# Gas1 Protein Gas1 in Rattus norvegicus

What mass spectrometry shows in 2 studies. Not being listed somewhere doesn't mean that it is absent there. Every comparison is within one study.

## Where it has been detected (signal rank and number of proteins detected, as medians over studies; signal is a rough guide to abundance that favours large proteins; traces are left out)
  urine; rank 550 of 1900 (1 study)

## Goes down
  membrane-enriched fraction of rat L6 myoblast cell line differentiated into myotubes; 3 days of differentiation vs undifferentiated myoblasts: 1.7-fold (n=3)
  membrane-enriched fraction of rat L6 myoblast cell line differentiated into myotubes; 7-day myotubes vs undifferentiated myoblasts: 3.3-fold (n=3)